## MAPT, Microtubule-associated protein, Felis catus

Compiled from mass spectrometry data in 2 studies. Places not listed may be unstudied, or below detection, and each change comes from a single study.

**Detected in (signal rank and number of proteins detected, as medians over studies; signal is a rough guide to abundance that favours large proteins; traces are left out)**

brain; rank 200 of 1300 (1 study)
renal cortex; rank 510 of 2600 (1 study)
renal medulla; rank 910 of 2400 (1 study)